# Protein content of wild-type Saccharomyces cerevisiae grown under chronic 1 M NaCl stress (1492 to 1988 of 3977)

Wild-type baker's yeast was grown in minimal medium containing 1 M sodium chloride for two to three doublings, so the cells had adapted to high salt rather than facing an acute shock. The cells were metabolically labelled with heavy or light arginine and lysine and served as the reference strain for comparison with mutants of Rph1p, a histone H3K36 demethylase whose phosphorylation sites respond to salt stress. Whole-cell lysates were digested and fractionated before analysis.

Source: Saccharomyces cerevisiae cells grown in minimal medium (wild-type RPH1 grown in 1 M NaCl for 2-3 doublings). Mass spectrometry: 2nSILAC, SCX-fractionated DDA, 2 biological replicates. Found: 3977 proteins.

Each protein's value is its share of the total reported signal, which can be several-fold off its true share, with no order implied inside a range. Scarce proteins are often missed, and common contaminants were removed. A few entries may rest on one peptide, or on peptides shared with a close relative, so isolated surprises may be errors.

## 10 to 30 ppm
• AAH1 (Adenine deaminase)
• ABZ1 (Aminodeoxychorismate synthase)
• ADE8 (Phosphoribosylglycinamide formyltransferase)
• ADH5 (Alcohol dehydrogenase 5)
• AFG2 (ATPase family gene 2 protein)
• AFG3 (Mitochondrial inner membrane m-AAA protease component YTA10)
• AGE2 (ADP-ribosylation factor GTPase-activating protein effector protein 2)
• AIM29 (Altered inheritance rate of mitochondria protein 29)
• AIM32 (Altered inheritance of mitochondria protein 32)
• AIM4 (Altered inheritance of mitochondria protein 4)
• AIM41 (Altered inheritance of mitochondria protein 41, mitochondrial)
• ALE1 (Lysophospholipid acyltransferase)
• ALG9 (Alpha-1,2-mannosyltransferase ALG9)
• AMD1 (AMP deaminase)
• APD1 (Actin patches distal protein 1)
• ARC15 (Actin-related protein 2/3 complex subunit 5)
• ARC19 (Actin-related protein 2/3 complex subunit 4)
• ARD1 (N-terminal acetyltransferase A complex catalytic subunit ARD1)
• ARE2 (Sterol O-acyltransferase 2)
• ARG3 (Ornithine carbamoyltransferase)
• ARL1 (ADP-ribosylation factor-like protein 1)
• ARP4 (Actin-related protein 4)
• ARP5 (Actin-related protein 5)
• ASF1 (Histone chaperone ASF1)
• ASK10 (Activator of SKN7 protein 10)
• ATP14 (ATP synthase subunit H, mitochondrial)
• ATP18 (ATP synthase subunit J, mitochondrial)
• AVL9 (Late secretory pathway protein AVL9)
• AVT1 (Vacuolar amino acid transporter 1)
• BET4 (Geranylgeranyl transferase type-2 subunit alpha)
• BFR2 (Protein BFR2)
• BIM1 (Protein BIM1)
• BNA3 (Probable kynurenine--oxoglutarate transaminase BNA3)
• BNA6 (Nicotinate-nucleotide pyrophosphorylase [carboxylating])
• BOL2 (BolA-like protein 2)
• BUD13 (Pre-mRNA-splicing factor CWC26)
• BUG1 (Binder of USO1 and GRH1 protein 1)
• BZZ1 (Protein BZZ1)
• CAB1 (Pantothenate kinase CAB1)
• CAF20 (Cap-associated protein CAF20)
• CAN1 (Arginine permease CAN1)
• CAT5 (5-demethoxyubiquinone hydroxylase, mitochondrial)
• CBC2 (Nuclear cap-binding protein subunit 2)
• CBP4 (Assembly factor CBP4)
• CCC1 (Protein CCC1)
• CCW14 (Covalently-linked cell wall protein 14)
• CDC21 (Thymidylate synthase)
• CDC31 (Cell division control protein 31)
• CDC73 (Cell division control protein 73)
• CEG1 (mRNA-capping enzyme subunit alpha)
• CET1 (mRNA-capping enzyme subunit beta)
• CGI121 (EKC/KEOPS complex subunit CGI121)
• CHD1 (Chromo domain-containing protein 1)
• CHS1 (Chitin synthase 1)
• CHS3 (Chitin synthase 3)
• CHS5 (Chitin biosynthesis protein CHS5)
• CIS3 (Cell wall mannoprotein CIS3)
• CKA2 (Casein kinase II subunit alpha')
• CKB2 (Casein kinase II subunit beta')
• CKI1 (Choline kinase)
• CKS1 (Cyclin-dependent kinases regulatory subunit)
• CMS1 (Protein CMS1)
• CNA1 (Serine/threonine-protein phosphatase 2B catalytic subunit A1)
• CNS1 (Hsp70/Hsp90 co-chaperone CNS1)
• COA6 (Cytochrome c oxidase assembly factor 6)
• COF1 (Cofilin)
• COG6 (Conserved oligomeric Golgi complex subunit 6)
• COX15 (Heme A synthase COX15)
• COX4 (Cytochrome c oxidase subunit 4, mitochondrial)
• COY1 (Protein CASP)
• CPP1 (Lipid-anchored plasma membrane protein CPP1)
• CPR7 (Peptidyl-prolyl cis-trans isomerase CYP7)
• CSE1 (Importin alpha re-exporter)
• CST6 (ATF/CREB activator 2)
• CTF4 (DNA polymerase alpha-binding protein)
• CUP1-1 (Copper metallothionein 1-1)
• CWH41 (Mannosyl-oligosaccharide glucosidase)
• CYB5 (Cytochrome b5)
• CYC7 (Cytochrome c isoform 2)
• DAP2 (Dipeptidyl aminopeptidase B)
• DBP8 (ATP-dependent RNA helicase DBP8)
• DID2 (Vacuolar protein-sorting-associated protein 46)
• DIM1 (Dimethyladenosine transferase)
• DIS3 (Exosome complex exonuclease DIS3)
• DNM1 (Dynamin-related protein DNM1)
• DOG2 (2-deoxyglucose-6-phosphate phosphatase 2)
• DOM34 (Protein DOM34)
• DOP1 (Protein DOP1)
• DOT5 (Peroxiredoxin DOT5)
• DPB4 (DNA polymerase epsilon subunit D)
• DPH2 (2-(3-amino-3-carboxypropyl)histidine synthase subunit 2)
• DPH5 (Diphthine methyl ester synthase)
• DPL1 (Sphingosine-1-phosphate lyase)
• DRE2 (Fe-S cluster assembly protein DRE2)
• DRS2 (Phospholipid-transporting ATPase DRS2)
• DSL1 (Protein transport protein DSL1)
• DUG2 (Probable di- and tripeptidase DUG2)
• DUT1 (Deoxyuridine 5'-triphosphate nucleotidohydrolase)
• DYN2 (Dynein light chain 1, cytoplasmic)
• EAP1 (Protein EAP1)
• ECM29 (Proteasome component ECM29)
• EFM1 (Protein-lysine N-methyltransferase EFM1)
• EFR3 (Protein EFR3)
• ELO3 (Fatty acid elongase 3)
• ELP2 (Elongator complex protein 2)
• ELP3 (Elongator complex protein 3)
• EMC4 (ER membrane protein complex subunit 4)
• EMP24 (Endosomal protein P24B)
• EMW1 (Essential for maintenance of the cell wall protein 1)
• ENP2 (Ribosome biogenesis protein ENP2)
• ENT3 (Epsin-3)
• EPS1 (ER-retained PMA1-suppressing protein 1)
• ERG26 (Sterol-4-alpha-carboxylate 3-dehydrogenase ERG26, decarboxylating)
• ERP1 (Protein ERP1)
• ERV29 (ER-derived vesicles protein ERV29)
• FAR8 (Factor arrest protein 8)
• FCP1 (RNA polymerase II subunit A C-terminal domain phosphatase)
• FCY1 (Cytosine deaminase)
• FMP25 (Protein FMP25, mitochondrial)
• FMP41 (Oxaloacetate tautomerase FMP41, mitochondrial)
• FMP45 (SUR7 family protein FMP45)
• FPR2 (Peptidyl-prolyl cis-trans isomerase FPR2)
• FSF1 (Sideroflexin FSF1)
• FSH3 (Family of serine hydrolases 3)
• FTR1 (Plasma membrane iron permease)
• GAA1 (GPI transamidase component GAA1)
• GAS3 (Probable 1,3-beta-glucanosyltransferase GAS3)
• GBP2 (Serine/arginine (SR)-type shuttling mRNA binding protein GBP2)
• GCD2 (Translation initiation factor eIF2B subunit delta)
• GCN3 (Translation initiation factor eIF2B subunit alpha)
• GET2 (Golgi to ER traffic protein 2)
• GLE2 (mRNA export factor GLE2)
• GLO4 (Hydroxyacylglutathione hydrolase, mitochondrial)
• GND2 (6-phosphogluconate dehydrogenase, decarboxylating 2)
• GON7 (EKC/KEOPS complex subunit GON7)
• GOS1 (Golgi SNAP receptor complex member 1)
• GPM2 (Phosphoglycerate mutase 2)
• GRE1 (Protein GRE1)
• GRR1 (SCF E3 ubiquitin ligase complex F-box protein GRR1)
• GRX7 (Monothiol glutaredoxin-7)
• GSH2 (Glutathione synthetase GSH2)
• GTR1 (GTP-binding protein GTR1)
• GTS1 (Protein GTS1)
• GYP5 (GTPase-activating protein GYP5)
• GYP6 (GTPase-activating protein GYP6)
• HCS1 (DNA polymerase alpha-associated DNA helicase A)
• HDA1 (Histone deacetylase HDA1)
• HEH2 (Inner nuclear membrane protein HEH2)
• HEM12 (Uroporphyrinogen decarboxylase)
• HEM13 (Oxygen-dependent coproporphyrinogen-III oxidase)
• HEM14 (Protoporphyrinogen oxidase)
• HER1 (HMG2-induced ER-remodeling protein 1)
• HFD1 (Fatty aldehyde dehydrogenase HFD1)
• HMG1 (3-hydroxy-3-methylglutaryl-coenzyme A reductase 1)
• HMG2 (3-hydroxy-3-methylglutaryl-coenzyme A reductase 2)
• HOC1 (Putative glycosyltransferase HOC1)
• HSP150 (Cell wall mannoprotein HSP150)
• HTZ1 (Histone H2A.Z)
• HXT3 (Low-affinity glucose transporter HXT3)
• IAH1 (Isoamyl acetate-hydrolyzing esterase)
• IFA38 (Very-long-chain 3-oxoacyl-CoA reductase)
• IGO1 (mRNA stability protein IGO1)
• IMD2 (Inosine-5'-monophosphate dehydrogenase 2)
• IMP4 (U3 small nucleolar ribonucleoprotein protein IMP4)
• INO1 (Inositol-3-phosphate synthase)
• INO80 (Chromatin-remodeling ATPase INO80)
• IOC2 (ISWI one complex protein 2)
• IRC24 (Benzil reductase ((S)-benzoin forming) IRC24)
• ISD11 (Protein ISD11)
• IST1 (Vacuolar protein sorting-associated protein IST1)
• ITR1 (Myo-inositol transporter 1)
• JIP5 (WD repeat-containing protein JIP5)
• KAP104 (Importin subunit beta-2)
• KCS1 (Inositol hexakisphosphate kinase 1)
• KEX1 (Pheromone-processing carboxypeptidase KEX1)
• KRI1 (Protein KRI1)
• KSS1 (Mitogen-activated protein kinase KSS1)
• LCB2 (Serine palmitoyltransferase 2)
• LCL2 (Long chronological lifespan protein 2)
• LCP5 (U3 small nucleolar ribonucleoprotein protein LCP5)
• LEO1 (RNA polymerase-associated protein LEO1)
• LIP1 (Ceramide synthase subunit LIP1)
• LNP1 (Endoplasmic reticulum junction formation protein lunapark)
• LSB1 (LAS seventeen-binding protein 1)
• LSB5 (LAS seventeen-binding protein 5)
• LSG1 (Large subunit GTPase 1)
• LSM2 (LSM complex subunit LSM2)
• LSM5 (LSM complex subunit LSM5)
• LSM7 (LSM complex subunit LSM7)
• LTV1 (Protein LTV1)
• MAK16 (Protein MAK16)
• MAS2 (Mitochondrial-processing peptidase subunit alpha)
• MCM3 (DNA replication licensing factor MCM3)
• MCM6 (DNA replication licensing factor MCM6)
• MCY1 (Putative mitochondrial cysteine synthase)
• MDG1 (Signal transduction protein MDG1)
• MEU1 (S-methyl-5'-thioadenosine phosphorylase)
• MHF2 (Inner kinetochore subunit MHF2)
• MIC60 (MICOS complex subunit MIC60)
• MKT1 (Post-transcriptional regulator MKT1)
• MLP2 (Protein MLP2)
• MNN5 (Alpha-1,2-mannosyltransferase MNN5)
• MNR2 (Manganese resistance protein MNR2)
• MOG1 (Nuclear import protein MOG1)
• MOT2 (General negative regulator of transcription subunit 4)
• MOT3 (Transcriptional activator/repressor MOT3)
• MPD2 (Protein disulfide isomerase MPD2)
• MRP20 (Large ribosomal subunit protein uL23m)
• MRPL3 (Large ribosomal subunit protein mL44)
• MRPL49 (Large ribosomal subunit protein bL21m)
• MSH2 (DNA mismatch repair protein MSH2)
• MSH6 (DNA mismatch repair protein MSH6)
• MSN5 (Protein MSN5)
• MSS116 (ATP-dependent RNA helicase MSS116, mitochondrial)
• MTD1 (Methylenetetrahydrofolate dehydrogenase [NAD(+)])
• MTR3 (Exosome complex component MTR3)
• MVP1 (Sorting nexin MVP1)
• MXR1 (Peptide methionine sulfoxide reductase)
• NAB6 (RNA-binding protein NAB6)
• NBR9 (Endonuclease NBR9)
• NIP7 (60S ribosome subunit biogenesis protein NIP7)
• NOB1 (20S-pre-rRNA D-site endonuclease NOB1)
• NOP16 (Nucleolar protein 16)
• NOP9 (Nucleolar protein 9)
• NOT5 (General negative regulator of transcription subunit 5)
• NPL4 (Nuclear protein localization protein 4)
• NSA1 (Ribosome biogenesis protein NSA1)
• NSA2 (Ribosome biogenesis protein NSA2)
• NUP1 (Nucleoporin NUP1)
• NUP116 (Nucleoporin NUP116/NSP116)
• NUP133 (Nucleoporin NUP133)
• NUP82 (Nucleoporin NUP82)
• ODC2 (Mitochondrial 2-oxodicarboxylate carrier 2)
• OSH3 (Oxysterol-binding protein homolog 3)
• OST1 (Dolichyl-diphosphooligosaccharide--protein glycosyltransferase subunit 1)
• PAL1 (Protein PAL1)
• PAM1 (Protein PAM1)
• PAM16 (Mitochondrial import inner membrane translocase subunit TIM16)
• PAM17 (Presequence translocated-associated motor subunit PAM17, mitochondrial)
• PAP1 (Poly(A) polymerase)
• PBP4 (Protein PBP4)
• PBR1 (Uncharacterized oxidoreductase YNL181W)
• PBY1 (Probable tubulin--tyrosine ligase PBY1)
• PDP3 (NuA3 HAT complex component PDP3)
• PDR16 (Phosphatidylinositol transfer protein PDR16)
• PDR17 (Phosphatidylinositol transfer protein PDR17)
• PEF1 (Peflin)
• PEX14 (Peroxisomal membrane protein PEX14)
• PGA2 (Processing of GAS1 and ALP protein 2)
• PHB1 (Prohibitin-1)
• PHO3 (Constitutive acid phosphatase)
• PKH1 (Serine/threonine-protein kinase PKH1)
• PLB1 (Lysophospholipase 1)
• PLP2 (Phosducin-like protein 2)
• PMC1 (Calcium-transporting ATPase 2)
• PNO1 (Pre-rRNA-processing protein PNO1)
• PNP1 (Purine nucleoside phosphorylase)
• PNS1 (Protein PNS1)
• POL12 (DNA polymerase alpha subunit B)
• POM34 (Nucleoporin POM34)
• PPH22 (Serine/threonine-protein phosphatase PP2A-2 catalytic subunit)
• PPN1 (Endopolyphosphatase)
• PRE4 (Proteasome subunit beta type-7)
• PSE1 (Importin subunit beta-3)
• PTC5 ([Pyruvate dehydrogenase [acetyl-transferring]]-phosphatase 1, mitochondrial)
• PTH2 (Peptidyl-tRNA hydrolase 2)
• PWP2 (Periodic tryptophan protein 2)
• RAD51 (DNA repair protein RAD51)
• RAT1 (5'-3' exoribonuclease 2)
• RBG1 (Ribosome-interacting GTPase 1)
• RBS1 (RNA-binding suppressor of PAS kinase protein 1)
• RCF2 (Respiratory supercomplex factor 2, mitochondrial)
• RCN1 (Calcipressin-like protein)
• RCN2 (Regulator of calcineurin 2)
• REG1 (Resistance to glucose repression protein 1)
• REI1 (Cytoplasmic 60S subunit biogenesis factor REI1)
• REP2 (Partitioning protein REP2)
• RFC3 (Replication factor C subunit 3)
• RFC4 (Replication factor C subunit 4)
• RHO2 (GTP-binding protein RHO2)
• RHO3 (GTP-binding protein RHO3)
• RIB1 (GTP cyclohydrolase-2)
• RIO2 (Serine/threonine-protein kinase RIO2)
• RIP1 (Cytochrome b-c1 complex subunit Rieske, mitochondrial)
• RKM4 (Ribosomal lysine N-methyltransferase 4)
• RKR1 (E3 ubiquitin-protein ligase listerin)
• RLP7 (Ribosome biogenesis protein RLP7)
• RMD1 (Sporulation protein RMD1)
• RMT2 (Protein arginine N-methyltransferase 2)
• RNQ1 ([PIN+] prion protein RNQ1)
• ROM2 (RHO1 GDP-GTP exchange protein 2)
• RPA12 (DNA-directed RNA polymerase I subunit RPA12)
• RPA43 (DNA-directed RNA polymerase I subunit RPA43)
• RPB10 (DNA-directed RNA polymerases I, II, and III subunit RPABC5)
• RPB11 (DNA-directed RNA polymerase II subunit RPB11)
• RPB4 (DNA-directed RNA polymerase II subunit RPB4)
• RPC53 (DNA-directed RNA polymerase III subunit RPC4)
• RPD3 (Histone deacetylase RPD3)
• RPE1 (Ribulose-phosphate 3-epimerase)
• RPL14B (Large ribosomal subunit protein eL14B)
• RPL33B (Large ribosomal subunit protein eL33B)
• RQC1 (Ribosome quality control complex subunit 1)
• RRP1 (Ribosomal RNA-processing protein 1)
• RRP12 (Ribosomal RNA-processing protein 12)
• RRP14 (Ribosomal RNA-processing protein 14)
• RRP17 (Ribosomal RNA-processing protein 17)
• RRP4 (Exosome complex component RRP4)
• RRP45 (Exosome complex component RRP45)
• RRP9 (Ribosomal RNA-processing protein 9)
• RSC2 (Chromatin structure-remodeling complex subunit RSC2)
• RSC4 (Chromatin structure-remodeling complex subunit RSC4)
• RTT102 (Regulator of Ty1 transposition protein 102)
• RTT107 (Regulator of Ty1 transposition protein 107)
• RUD3 (GRIP domain-containing protein RUD3)
• RUP1 (UBA domain-containing protein RUP1)
• SAM4 (Homocysteine S-methyltransferase 2)
• SAP155 (SIT4-associating protein SAP155)
• SAP190 (SIT4-associating protein SAP190)
• SAS10 (Something about silencing protein 10)
• SBH1 (Protein transport protein SBH1)
• SBH2 (Protein transport protein SBH2)
• SCO2 (Protein SCO2, mitochondrial)
• SCW10 (Probable family 17 glucosidase SCW10)
• SDA1 (Protein SDA1)
• SDH2 (Succinate dehydrogenase [ubiquinone] iron-sulfur subunit, mitochondrial)
• SDH8 (Succinate dehydrogenase assembly factor 4, mitochondrial)
• SDS24 (Protein SDS24)
• SEC3 (Exocyst complex component SEC3)
• SEC62 (Translocation protein SEC62)
• SEC72 (Translocation protein SEC72)
• SEC8 (Exocyst complex component SEC8)
• SEC9 (Protein transport protein SEC9)
• SEH1 (Nucleoporin SEH1)
• SEM1 (26S proteasome complex subunit SEM1)
• SER2 (Phosphoserine phosphatase)
• SER33 (D-3-phosphoglycerate dehydrogenase 2)
• SFH1 (Chromatin structure-remodeling complex subunit SFH1)
• SFH5 (Phosphatidylinositol transfer protein SFH5)
• SFM1 (Protein arginine N-methyltransferase SFM1)
• SGM1 (Protein SGM1)
• SGV1 (Serine/threonine-protein kinase BUR1)
• SHE3 (SWI5-dependent HO expression protein 3)
• SHR3 (Secretory component protein SHR3)
• SIM1 (Probable secreted beta-glucosidase SIM1)
• SIN3 (Transcriptional regulatory protein SIN3)
• SIP5 (Protein SIP5)
• SKI6 (Exosome complex component SKI6)
• SKT5 (Chitin synthase regulator SKT5)
• SLX9 (Ribosome biogenesis protein SLX9)
• SLY1 (Protein SLY1)
• SMC1 (Structural maintenance of chromosomes protein 1)
• SNC1 (Synaptobrevin homolog 1)
• SNF12 (Transcription regulatory protein SNF12)
• SNF4 (5'-AMP-activated protein kinase subunit gamma)
• SNX4 (Sorting nexin-4)
• SOL4 (6-phosphogluconolactonase 4)
• SPB4 (ATP-dependent rRNA helicase SPB4)
• SPO14 (Phospholipase D1)
• SPT4 (Transcription elongation factor SPT4)
• SPT7 (SAGA complex subunit SPT7)
• SQT1 (Ribosome assembly protein SQT1)
• SRC1 (Inner nuclear membrane protein SRC1)
• SRO7 (Lethal(2) giant larvae protein homolog SRO7)
• SRP101 (Signal recognition particle receptor subunit alpha homolog)
• SRP40 (Suppressor protein SRP40)
• SSF1 (Ribosome biogenesis protein SSF1)
• SSK2 (MAP kinase kinase kinase SSK2)
• SST2 (Protein SST2)
• STB1 (Protein STB1)
• STE11 (Serine/threonine-protein kinase STE11)
• STE24 (CAAX prenyl protease 1)
• STE6 (Alpha-factor-transporting ATPase)
• STO1 (Nuclear cap-binding protein complex subunit 1)
• STT3 (Dolichyl-diphosphooligosaccharide--protein glycosyltransferase subunit STT3)
• STT4 (Phosphatidylinositol 4-kinase STT4)
• SUM1 (Suppressor of mar1-1 protein)
• SVF1 (Ceramide-binding protein SVF1)
• SVL3 (Styryl dye vacuolar localization protein 3)
• SWH1 (Oxysterol-binding protein homolog 1)
• SWI3 (SWI/SNF complex subunit SWI3)
• TAF7 (Transcription initiation factor TFIID subunit 7)
• TCD2 (tRNA threonylcarbamoyladenosine dehydratase 2)
• TDA3 (Putative oxidoreductase TDA3)
• TED1 (Protein TED1)
• THO1 (Protein THO1)
• THO2 (THO complex subunit 2)
• TIM11 (ATP synthase subunit e, mitochondrial)
• TIM13 (Mitochondrial import inner membrane translocase subunit TIM13)
• TIM21 (Mitochondrial import inner membrane translocase subunit TIM21)
• TIM9 (Mitochondrial import inner membrane translocase subunit TIM9)
• TMA46 (Translation machinery-associated protein 46)
• TOH1 (Probable circularly permuted 1,3-beta-glucanase YJL171C)
• TOM20 (Mitochondrial import receptor subunit TOM20)
• TOP1 (DNA topoisomerase 1)
• TPD3 (Protein phosphatase PP2A regulatory subunit A)
• TPK1 (cAMP-dependent protein kinase type 1)
• TPK2 (cAMP-dependent protein kinase type 2)
• TRM7 (tRNA (cytidine(32)/guanosine(34)-2'-O)-methyltransferase)
• TRP4 (Anthranilate phosphoribosyltransferase)
• TRS120 (Trafficking protein particle complex II-specific subunit 120)
• TRS130 (Trafficking protein particle complex II-specific subunit 130)
• TUM1 (Thiosulfate sulfurtransferase TUM1)
• TY1B-BL (Transposon Ty1-BL Gag-Pol polyprotein)
• TY2B-LR1 (Transposon Ty2-LR1 Gag-Pol polyprotein)
• UBA2 (Ubiquitin-activating enzyme E1-like)
• UBC1 (Ubiquitin-conjugating enzyme E2 1)
• UBP8 (Ubiquitin carboxyl-terminal hydrolase 8)
• UBX3 (UBX domain-containing protein 3)
• UBX7 (UBX domain-containing protein 7)
• UFD1 (Ubiquitin fusion degradation protein 1)
• UFD4 (Ubiquitin fusion degradation protein 4)
• UGA2 (Succinate-semialdehyde dehydrogenase [NADP(+)])
• URA1 (Dihydroorotate dehydrogenase (fumarate))
• URA3 (Orotidine 5'-phosphate decarboxylase)
• URE2 (Transcriptional regulator URE2)
• UTP10 (U3 small nucleolar RNA-associated protein 10)
• UTP18 (U3 small nucleolar RNA-associated protein 18)
• UTP21 (U3 small nucleolar RNA-associated protein 21)
• UTP25 (U3 small nucleolar RNA-associated protein 25)
• UTP30 (Ribosome biogenesis protein UTP30)
• UTR2 (Congo red hypersensitive protein 2)
• VAM7 (Vacuolar morphogenesis protein 7)
• VHS2 (Protein VHS2)
• VID27 (Vacuolar import and degradation protein 27)
• VID30 (GID complex subunit 1)
• VMA9 (V-type proton ATPase subunit e)
• VOA1 (V0 assembly protein 1)
• VPS21 (Vacuolar protein sorting-associated protein 21)
• VTC3 (Vacuolar transporter chaperone 3 complex subunit 3)
• WHI3 (Protein WHI3)
• YBL055C (Deoxyribonuclease Tat-D)
• YBP1 (YAP1-binding protein 1)
• YBR053C (Uncharacterized protein YBR053C)
• YCR051W (Ankyrin repeat-containing protein YCR051W)
• YCR087C-A (UPF0743 protein YCR087C-A)
• YCR090C (UPF0587 protein YCR090C)
• YDL086W (Putative carboxymethylenebutenolidase)
• YGR210C (Uncharacterized GTP-binding protein YGR210C)
• YHR097C (Uncharacterized protein YHR097C)
• YHR112C (Uncharacterized trans-sulfuration enzyme YHR112C)
• YIL108W (Putative zinc metalloproteinase YIL108W)
• YIM1 (Protein YIM1)
• YIR035C (Uncharacterized oxidoreductase YIR035C)
• YLR225C (Uncharacterized SVF1-like protein YLR225C)
• YLR287C (Uncharacterized protein YLR287C)
• YLR361C-A (Uncharacterized protein YLR361C-A)
• YML079W (Uncharacterized protein YML079W)
• YML131W (Uncharacterized membrane protein YML131W)
• YMR310C (Putative methyltransferase YMR310C)
• YNL108C (Uncharacterized protein YNL108C)
• YOR1 (Oligomycin resistance ATP-dependent permease YOR1)
• YPD1 (Phosphorelay intermediate protein YPD1)
• YPR172W (Pyridoxamine 5'-phosphate oxidase homolog)
• YPS1 (Aspartic proteinase 3)
• YPT7 (Ypt/Rab-type GTPase YPT7)
• YRB2 (Ran-specific GTPase-activating protein 2)
• YRO2 (Protein YRO2)
• YTH1 (mRNA 3'-end-processing protein YTH1)
• YVH1 (Tyrosine-protein phosphatase YVH1)
• ZRG8 (Zinc-regulated protein 8)
• ZTA1 (Probable quinone oxidoreductase)

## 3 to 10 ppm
• BDH2 (Probable diacetyl reductase [(R)-acetoin forming] 2)
• BOI2 (BEM1-interacting protein 2)
• CIR1 (Probable electron transfer flavoprotein subunit beta)
• DBP6 (ATP-dependent RNA helicase DBP6)
• DUO1 (DASH complex subunit DUO1)
• ERG27 (3-keto-steroid reductase ERG27)
• FET5 (Iron transport multicopper oxidase FET5)
• GCD7 (Translation initiation factor eIF2B subunit beta)
• GET1 (Golgi to ER traffic protein 1)
• GZF3 (Protein GZF3)
• HAA1 (Transcriptional activator HAA1)
• HXT5 (Probable glucose transporter HXT5)
• KIN4 (Serine/threonine-protein kinase KIN4)
• MAM3 (Protein MAM3)
• MAS1 (Mitochondrial-processing peptidase subunit beta)
• MCA1 (Metacaspase-1)
• MET7 (Folylpolyglutamate synthase)
• MIC10 (MICOS complex subunit MIC10)
• MNN1 (Alpha-1,3-mannosyltransferase MNN1)
• MNS1 (Endoplasmic reticulum mannosyl-oligosaccharide 1,2-alpha-mannosidase)
• MPM1 (Mitochondrial peculiar membrane protein 1)
• MRPL40 (Large ribosomal subunit protein uL24m)
• MSM1 (Methionine--tRNA ligase, mitochondrial)
• NBA1 (Protein NBA1)
• PEA2 (Protein PEA2)
• PEX19 (Peroxisomal membrane protein import receptor PEX19)
• PEX29 (Peroxisomal membrane protein PEX29)
• PGA3 (Plasma membrane-associated coenzyme Q6 reductase PGA3)
• PUT1 (Proline dehydrogenase, mitochondrial)
• SCP1 (Transgelin)
• SMD1 (Small nuclear ribonucleoprotein Sm D1)
• SMY2 (Protein SMY2)
• UTH1 (Probable secreted beta-glucosidase UTH1)
• YGR017W (Uncharacterized protein YGR017W)
• YKR070W (Mitochondrial hydrolase YKR070W)
• YSP2 (Membrane-anchored lipid-binding protein YSP2)